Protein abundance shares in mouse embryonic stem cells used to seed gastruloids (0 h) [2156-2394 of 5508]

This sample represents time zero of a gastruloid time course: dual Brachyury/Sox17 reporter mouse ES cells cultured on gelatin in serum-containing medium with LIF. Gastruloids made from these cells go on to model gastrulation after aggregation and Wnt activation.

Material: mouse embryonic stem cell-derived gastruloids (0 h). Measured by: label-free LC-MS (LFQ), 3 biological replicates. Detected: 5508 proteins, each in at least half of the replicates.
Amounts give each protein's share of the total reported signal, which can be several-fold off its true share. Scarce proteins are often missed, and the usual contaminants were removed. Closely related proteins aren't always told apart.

Rank	Gene name	Protein id	Protein name	Abundance (ppm)	Seen in
2156	Tes	P47226	Testin	51	3/3
2157	Csnk1d	Q9DC28	Casein kinase I isoform delta	51	3/3
2158	Fam169a	Q5XG69	Soluble lamin-associated protein of 75 kDa	51	3/3
2159	Hdgfl2	Q3UMU9	Hepatoma-derived growth factor-related protein 2	51	3/3
2160	Gbp3	Q61107	Guanylate-binding protein 3	51	3/3
2161	Camsap3	Q80VC9	Calmodulin-regulated spectrin-associated protein 3	50	3/3
2162	Brat1	Q8C3R1	Integrator complex assembly factor BRAT1	50	3/3
2163	Leo1	Q5XJE5	RNA polymerase-associated protein LEO1	50	3/3
2164	Arl8a	Q8VEH3	ADP-ribosylation factor-like protein 8A	50	3/3
2165	Dnajc21	E9Q8D0	DnaJ homolog subfamily C member 21	50	3/3
2166	Hmgb3	O54879	High mobility group protein B3	50	3/3
2167	Orc4	O88708	Origin recognition complex subunit 4	50	3/3
2168	Zc3h14	Q8BJ05	Zinc finger CCCH domain-containing protein 14	50	3/3
2169	Heatr5b	Q8C547	HEAT repeat-containing protein 5B	50	3/3
2170	Mri1	Q9CQT1	Methylthioribose-1-phosphate isomerase	50	3/3
2171	Sqstm1	Q64337	Sequestosome-1	50	3/3
2172	Aurkb	O70126	Aurora kinase B	50	3/3
2173	Trip10	Q8CJ53	Cdc42-interacting protein 4	50	3/3
2174	Sptlc2	P97363	Serine palmitoyltransferase 2	50	3/3
2175	Acp6	Q8BP40	Lysophosphatidic acid phosphatase type 6	50	3/3
2176	Mrps7	Q80X85	Small ribosomal subunit protein uS7m	50	3/3
2177	Rbm15	Q0VBL3	RNA-binding protein 15	50	3/3
2178	Rptor	Q8K4Q0	Regulatory-associated protein of mTOR	50	3/3
2179	Ube2s	Q921J4	Ubiquitin-conjugating enzyme E2 S	50	3/3
2180	Atp6v0d1	P51863	V-type proton ATPase subunit d 1	50	3/3
2181	Urod	P70697	Uroporphyrinogen decarboxylase	49	3/3
2182	Nsdhl	Q9R1J0	Sterol-4-alpha-carboxylate 3-dehydrogenase, decarboxylating	49	3/3
2183	Ddx51	Q6P9R1	ATP-dependent RNA helicase DDX51	49	3/3
2184	Eif4a2	P10630	Eukaryotic initiation factor 4A-II	49	3/3
2185	Efl1	Q8C0D5	Elongation factor-like GTPase 1	49	3/3
2186	Mesd	Q9ERE7	LRP chaperone MESD	49	3/3
2187	Ptbp3	Q8BHD7	Polypyrimidine tract-binding protein 3	49	3/3
2188	Gm45927	B2M0S2	Secretory carrier-associated membrane protein	49	3/3
2189	Ilk	O55222	Scaffold protein ILK	49	3/3
2190	Jmjd6	Q9ERI5	Bifunctional arginine demethylase and lysyl-hydroxylase JMJD6	49	3/3
2191	Dcaf1	Q80TR8	DDB1- and CUL4-associated factor 1	49	3/3
2192	Pkn2	Q8BWW9	Serine/threonine-protein kinase N2	49	3/3
2193	Htatsf1	Q8BGC0	17S U2 SnRNP complex component HTATSF1	49	3/3
2194	Cd9	P40240	CD9 antigen	49	3/3
2195	Ndufa13	Q9ERS2	NADH dehydrogenase [ubiquinone] 1 alpha subcomplex subunit 13	49	3/3
2196	Ugp2	Q91ZJ5	UTP--glucose-1-phosphate uridylyltransferase	49	3/3
2197	Hexb	P20060	Beta-hexosaminidase subunit beta	49	3/3
2198	Slc25a1	Q8JZU2	Tricarboxylate transport protein, mitochondrial	49	3/3
2199	Tubb3	Q9ERD7	Tubulin beta-3 chain	49	3/3
2200	Epha2	Q03145	Ephrin type-A receptor 2	49	3/3
2201	Plod2	Q9R0B9	Procollagen-lysine,2-oxoglutarate 5-dioxygenase 2	49	3/3
2202	Trmt6	Q8CE96	tRNA (adenine(58)-N(1))-methyltransferase non-catalytic subunit TRM6	49	3/3
2203	1810009A15Rik	Q9D937	Uncharacterized protein C11orf98 homolog	49	3/3
2204	Ptpn1	P35821	Tyrosine-protein phosphatase non-receptor type 1	49	3/3
2205	Psmb8	P28063	Proteasome subunit beta type-8	49	3/3
2206	Gtf2b	P62915	Transcription initiation factor IIB	49	3/3
2207	Apeh	Q8R146	Acylamino-acid-releasing enzyme	48	3/3
2208	Cdk7	Q03147	Cyclin-dependent kinase 7	48	3/3
2209	Hibch	Q8QZS1	3-hydroxyisobutyryl-CoA hydrolase, mitochondrial	48	3/3
2210	Qtrt1	Q9JMA2	Queuine tRNA-ribosyltransferase catalytic subunit 1	48	3/3
2211	Helb	Q6NVF4	DNA helicase B	48	3/3
2212	Ube2v1	Q9CZY3	Ubiquitin-conjugating enzyme E2 variant 1	48	3/3
2213	Abcb7	Q61102	Iron-sulfur clusters transporter ABCB7, mitochondrial	48	3/3
2214	Nadk2	Q8C5H8	NAD kinase 2, mitochondrial	48	3/3
2215	Dohh	Q99LN9	Deoxyhypusine hydroxylase	48	3/3
2216	Prkar2a	P12367	cAMP-dependent protein kinase type II-alpha regulatory subunit	48	3/3
2217	Bub1b	Q9Z1S0	Mitotic checkpoint serine/threonine-protein kinase BUB1 beta	48	3/3
2218	Nsa2	Q9CR47	Ribosome biogenesis protein NSA2 homolog	48	3/3
2219	Ostf1	Q62422	Osteoclast-stimulating factor 1	48	3/3
2220	Cnn1	Q08091	Calponin-1	48	3/3
2221	Lsm12	Q9D0R8	Protein LSM12	48	3/3
2222	Macroh2a2	Q8CCK0	Core histone macro-H2A.2	48	3/3
2223	Foxred1	Q3TQB2	FAD-dependent oxidoreductase domain-containing protein 1	48	2/3
2224	Dcp1a	Q91YD3	mRNA-decapping enzyme 1A	47	3/3
2225	Wdr6	Q99ME2	tRNA (34-2'-O)-methyltransferase regulator WDR6	47	3/3
2226	Jpt1	P97825	Jupiter microtubule associated homolog 1	47	3/3
2227	Knop1	Q9Z2Q2	Lysine-rich nucleolar protein 1	47	3/3
2228	Hspbp1	Q99P31	Hsp70-binding protein 1	47	3/3
2229	Lancl1	O89112	Glutathione S-transferase LANCL1	47	3/3
2230	Itga3	Q62470	Integrin alpha-3	47	3/3
2231	Nup210	Q9QY81	Nuclear pore membrane glycoprotein 210	47	3/3
2232	Mrps31	Q61733	Small ribosomal subunit protein mS31	47	3/3
2233	Chaf1b	Q9D0N7	Chromatin assembly factor 1 subunit B	47	3/3
2234	Terf1	P70371	Telomeric repeat-binding factor 1	47	3/3
2235	Mtx1	P47802	Metaxin-1	47	3/3
2236	Dpysl3	Q62188	Dihydropyrimidinase-related protein 3	47	3/3
2237	Iqgap2	Q3UQ44	Ras GTPase-activating-like protein IQGAP2	47	3/3
2238	Gins4	Q99LZ3	DNA replication complex GINS protein SLD5	47	3/3
2239	Ppp4r1	Q8K2V1	Serine/threonine-protein phosphatase 4 regulatory subunit 1	47	3/3
2240	Rcor2	Q8C796	REST corepressor 2	47	3/3
2241	Ubr7	Q8BU04	Putative E3 ubiquitin-protein ligase UBR7	47	3/3
2242	Pelo	Q80X73	Protein pelota homolog	47	3/3
2243	Creld2	Q9CYA0	Protein disulfide isomerase Creld2	47	3/3
2244	Armc8	Q9DBR3	Armadillo repeat-containing protein 8	47	3/3
2245	Wdr4	Q9EP82	tRNA (guanine-N(7)-)-methyltransferase non-catalytic subunit WDR4	47	3/3
2246	Stt3b	Q3TDQ1	Dolichyl-diphosphooligosaccharide--protein glycosyltransferase subunit STT3B	47	3/3
2247	Morc2a	Q69ZX6	ATPase MORC2A	47	3/3
2248	Sec61g	P60060	Protein transport protein Sec61 subunit gamma	47	3/3
2249	Ppp1r10	Q80W00	Serine/threonine-protein phosphatase 1 regulatory subunit 10	47	3/3
2250	Gpn1	Q8VCE2	GPN-loop GTPase 1	47	3/3
2251	Abi1	B7ZCU2	Abl interactor 1	47	3/3
2252	Rad21	Q61550	Double-strand-break repair protein rad21 homolog	47	3/3
2253	Dhcr7	O88455	7-dehydrocholesterol reductase	47	3/3
2254	Acsf2	Q8VCW8	Medium-chain acyl-CoA ligase ACSF2, mitochondrial	47	3/3
2255	Fbxw11	Q5SRY7	F-box/WD repeat-containing protein 11	47	3/3
2256	Anapc4	Q91W96	Anaphase-promoting complex subunit 4	47	3/3
2257	Soat1	Q61263	Sterol O-acyltransferase 1	47	3/3
2258	Rab3gap2	Q8BMG7	Rab3 GTPase-activating protein non-catalytic subunit	46	3/3
2259	Dock7	Q8R1A4	Dedicator of cytokinesis protein 7	46	3/3
2260	Zmpste24	Q80W54	CAAX prenyl protease 1 homolog	46	3/3
2261	Bcas3	Q8CCN5	BCAS3 microtubule associated cell migration factor	46	3/3
2262	Stk4	Q9JI11	Serine/threonine-protein kinase 4	46	3/3
2263	Cenpv	Q9CXS4	Centromere protein V	46	3/3
2264	Phrf1	A6H619	PHD and RING finger domain-containing protein 1	46	3/3
2265	Cnot10	Q8BH15	CCR4-NOT transcription complex subunit 10	46	3/3
2266	Imp3	Q921Y2	U3 small nucleolar ribonucleoprotein protein IMP3	46	3/3
2267	Ehmt1	Q5DW34	Histone-lysine N-methyltransferase EHMT1	46	3/3
2268	Tmem209	Q8BRG8	Transmembrane protein 209	46	3/3
2269	Gpd1l	Q3ULJ0	Glycerol-3-phosphate dehydrogenase 1-like protein	46	3/3
2270	Rps4l	Q3V1Z5	40S ribosomal protein S4	46	3/3
2271	Ddx52	Q8K301	Probable ATP-dependent RNA helicase DDX52	46	3/3
2272	Exosc6	Q8BTW3	Exosome complex component MTR3	46	3/3
2273	Aamp	Q8K2C1	Angio-associated migratory cell protein	46	3/3
2274	Gclc	P97494	Glutamate--cysteine ligase catalytic subunit	46	3/3
2275	Supv3l1	Q80YD1	ATP-dependent RNA helicase SUPV3L1, mitochondrial	46	3/3
2276	Aaas	P58742	Aladin	46	3/3
2277	Arl3	Q9WUL7	ADP-ribosylation factor-like protein 3	46	3/3
2278	Orc2	Q60862	Origin recognition complex subunit 2	46	3/3
2279	Hbs1l	Q69ZS7	HBS1-like protein	46	3/3
2280	Pdxk	Q8K183	Pyridoxal kinase	46	3/3
2281	Eefsec	Q9JHW4	Selenocysteine-specific elongation factor	45	3/3
2282	Colgalt1	Q8K297	Procollagen galactosyltransferase 1	45	3/3
2283	Cdk9	Q99J95	Cyclin-dependent kinase 9	45	3/3
2284	Polr3a	B2RXC6	DNA-directed RNA polymerase	45	3/3
2285	Racgap1	Q9WVM1	Rac GTPase-activating protein 1	45	3/3
2286	Rrp7a	Q9D1C9	Ribosomal RNA-processing protein 7 homolog A	45	3/3
2287	Ptpa	P58389	Serine/threonine-protein phosphatase 2A activator	45	3/3
2288	Echdc2	Q3TLP5	Enoyl-CoA hydratase domain-containing protein 2, mitochondrial	45	3/3
2289	Blm	O88700	RecQ-like DNA helicase BLM	45	3/3
2290	Supt4h1b/Supt4h1a	Q9Z199	Transcription elongation factor SPT4-B	45	3/3
2291	Ubl7	Q91W67	Ubiquitin-like protein 7	45	3/3
2292	Kif1a	P33173	Kinesin-like protein KIF1A	45	3/3
2293	Glrx	Q9QUH0	Glutaredoxin-1	45	3/3
2294	Rab35	Q6PHN9	Ras-related protein Rab-35	45	3/3
2295	Dynlt1	P51807	Dynein light chain Tctex-type 1	45	3/3
2296	Hmgcl	P38060	Hydroxymethylglutaryl-CoA lyase, mitochondrial	45	3/3
2297	Mcm3ap	Q9WUU9	Germinal-center associated nuclear protein	45	3/3
2298	Mcam	Q8R2Y2	Cell surface glycoprotein MUC18	45	3/3
2299	Mtx2	O88441	Metaxin-2	45	3/3
2300	Utp3	Q9JI13	Something about silencing protein 10	45	3/3
2301	Chmp2a	Q9DB34	Charged multivesicular body protein 2a	45	3/3
2302	Spcs2	Q9CYN2	Signal peptidase complex subunit 2	45	3/3
2303	Dhx38	Q80X98	Pre-mRNA-splicing factor ATP-dependent RNA helicase PRP16	45	3/3
2304	Pck2	Q8BH04	Phosphoenolpyruvate carboxykinase [GTP], mitochondrial	45	3/3
2305	Stk38l	Q7TSE6	Serine/threonine-protein kinase 38-like	45	3/3
2306	Fkbp8	O35465	Peptidyl-prolyl cis-trans isomerase FKBP8	45	3/3
2307	Ltv1	Q6NSQ7	Protein LTV1 homolog	45	3/3
2308	Stxbp2	Q64324	Syntaxin-binding protein 2	45	3/3
2309	Mccc2	Q3ULD5	Methylcrotonoyl-CoA carboxylase beta chain, mitochondrial	45	3/3
2310	Gpx1	P11352	Glutathione peroxidase 1	45	3/3
2311	Pex14	Q9R0A0	Peroxisomal membrane protein PEX14	45	3/3
2312	Eri1	Q7TMF2	3'-5' exoribonuclease 1	44	3/3
2313	Mrps26	Q80ZS3	Small ribosomal subunit protein mS26	44	3/3
2314	Appl1	Q8K3H0	DCC-interacting protein 13-alpha	44	3/3
2315	Usp36	B1AQJ2	Ubiquitin carboxyl-terminal hydrolase 36	44	3/3
2316	Hypk	Q9CR41	Huntingtin-interacting protein K	44	3/3
2317	Itch	Q8C863	E3 ubiquitin-protein ligase Itchy	44	3/3
2318	Scd2/Scd3	P13011	Stearoyl-CoA desaturase 2	44	3/3
2319	Gfer	P56213	FAD-linked sulfhydryl oxidase ALR	44	3/3
2320	Kif20b	Q80WE4	Kinesin-like protein KIF20B	44	3/3
2321	Stx12	Q9ER00	Syntaxin-12	44	3/3
2322	Ap3m1	Q9JKC8	AP-3 complex subunit mu-1	44	3/3
2323	Tm9sf3	Q9ET30	Transmembrane 9 superfamily member 3	44	3/3
2324	Dhcr24	Q8VCH6	Delta(24)-sterol reductase	44	3/3
2325	Capn2	O08529	Calpain-2 catalytic subunit	44	3/3
2326	Arf6	P62331	ADP-ribosylation factor 6	44	3/3
2327	Sde2	Q8K1J5	Splicing regulator SDE2	44	3/3
2328	Acsl1	P41216	Long-chain-fatty-acid--CoA ligase 1	44	3/3
2329	Cep55	Q8BT07	Centrosomal protein of 55 kDa	44	3/3
2330	Dido1	Q8C9B9	Death-inducer obliterator 1	44	3/3
2331	Hsd17b11	Q9EQ06	Estradiol 17-beta-dehydrogenase 11	44	3/3
2332	Cotl1	Q9CQI6	Coactosin-like protein	43	3/3
2333	Arfgap2	Q99K28	ADP-ribosylation factor GTPase-activating protein 2	43	3/3
2334	Tigar	Q8BZA9	Fructose-2,6-bisphosphatase TIGAR	43	3/3
2335	Rnaseh2a	Q9CWY8	Ribonuclease H2 subunit A	43	3/3
2336	Lsm3	P62311	U6 snRNA-associated Sm-like protein LSm3	43	3/3
2337	Ncoa5	Q91W39	Nuclear receptor coactivator 5	43	3/3
2338	Pcnt	P48725	Pericentrin	43	3/3
2339	Mycbp	Q9EQS3	c-Myc-binding protein	43	3/3
2340	Rpap1	Q80TE0	RNA polymerase II-associated protein 1	43	3/3
2341	Phip	Q8VDD9	PH-interacting protein	43	3/3
2342	Lsm2	O35900	U6 snRNA-associated Sm-like protein LSm2	43	3/3
2343	Fbxo15	Q9QZN0	F-box only protein 15	43	3/3
2344	Prp4k	Q61136	Serine/threonine-protein kinase PRP4 homolog	43	3/3
2345	Pola2	P33611	DNA polymerase alpha subunit B	43	3/3
2346	Cmss1	Q9CZT6	Protein CMSS1	43	3/3
2347	Ndufa6	Q9CQZ5	NADH dehydrogenase [ubiquinone] 1 alpha subcomplex subunit 6	43	3/3
2348	Znf512	Q69Z99	Zinc finger protein 512	43	3/3
2349	Dhrs1	Q99L04	Dehydrogenase/reductase SDR family member 1	43	3/3
2350	Exoc4	O35382	Exocyst complex component 4	43	3/3
2351	Cdc42bpb	Q7TT50	Serine/threonine-protein kinase MRCK beta	43	3/3
2352	Virma	A2AIV2	Protein virilizer homolog	43	3/3
2353	Lsm14a	Q8K2F8	Protein LSM14 homolog A	43	3/3
2354	Dock11	A2AF47	Dedicator of cytokinesis protein 11	43	3/3
2355	Ilkap	Q8R0F6	Integrin-linked kinase-associated serine/threonine phosphatase 2C	43	3/3
2356	Tubg1/Tubg2	P83887	Tubulin gamma-1 chain	43	3/3
2357	Tial1	Q921W2	Nucleolysin TIAR	43	3/3
2358	Mrpl37	Q921S7	Large ribosomal subunit protein mL37	43	3/3
2359	Mrps23	Q8VE22	Small ribosomal subunit protein mS23	43	3/3
2360	Setx	A2AKX3	Probable helicase senataxin	43	3/3
2361	Tbl2	Q9R099	Transducin beta-like protein 2	43	3/3
2362	Klhl13	Q80TF4	Kelch-like protein 13	43	3/3
2363	Fip1l1	Q9D824	Pre-mRNA 3'-end-processing factor FIP1	42	3/3
2364	Sumo3	Q9Z172	Small ubiquitin-related modifier 3	42	3/3
2365	Pycard	Q9EPB4	Apoptosis-associated speck-like protein containing a CARD	42	3/3
2366	Upf2	A2AT37	Regulator of nonsense transcripts 2	42	3/3
2367	Cog5	Q8C0L8	Conserved oligomeric Golgi complex subunit 5	42	3/3
2368	Txnip	Q8BG60	Thioredoxin-interacting protein	42	3/3
2369	Gfm2	Q8R2Q4	Ribosome-releasing factor 2, mitochondrial	42	3/3
2370	Ptbp2	Q91Z31	Polypyrimidine tract-binding protein 2	42	3/3
2371	Polr1d	P97304	DNA-directed RNA polymerases I and III subunit RPAC2	42	3/3
2372	Cdc27	A2A6Q5	Cell division cycle protein 27 homolog	42	3/3
2373	Qtrt2	B8ZXI1	Queuine tRNA-ribosyltransferase accessory subunit 2	42	3/3
2374	Uqcr10	Q8R1I1	Cytochrome b-c1 complex subunit 9	42	3/3
2375	Gfus	P23591	GDP-L-fucose synthase	42	3/3
2376	Nudt16l1	Q8VHN8	Tudor-interacting repair regulator protein	42	3/3
2377	Med23	Q80YQ2	Mediator of RNA polymerase II transcription subunit 23	42	3/3
2378	Recql5	Q8VID5	ATP-dependent DNA helicase Q5	42	3/3
2379	Med17	Q8VCD5	Mediator of RNA polymerase II transcription subunit 17	42	3/3
2380	Mrps5	Q99N87	Small ribosomal subunit protein uS5m	42	3/3
2381	Ralb	Q9JIW9	Ras-related protein Ral-B	41	3/3
2382	Glipr2	Q9CYL5	Golgi-associated plant pathogenesis-related protein 1	41	3/3
2383	Cnot3	Q8K0V4	CCR4-NOT transcription complex subunit 3	41	3/3
2384	Chaf1a	Q9QWF0	Chromatin assembly factor 1 subunit A	41	3/3
2385	Mon2	Q80TL7	Protein MON2 homolog	41	3/3
2386	Efhd2	Q9D8Y0	EF-hand domain-containing protein D2	41	3/3
2387	Abcb1b/Abcb1a	P06795	ATP-dependent translocase ABCB1	41	3/3
2388	Ythdc1	E9Q5K9	YTH domain-containing protein 1	41	3/3
2389	Rab21	P35282	Ras-related protein Rab-21	41	3/3
2390	Reep5	Q9CQG4	Receptor expression-enhancing protein	41	3/3
2391	Mrpl15	Q9CPR5	Large ribosomal subunit protein uL15m	41	3/3
2392	Nfu1	Q9QZ23	NFU1 iron-sulfur cluster scaffold homolog, mitochondrial	41	3/3
2393	Topbp1	Q6ZQF0	DNA topoisomerase 2-binding protein 1	41	3/3
2394	Heatr6	Q6P1G0	HEAT repeat-containing protein 6	41	3/3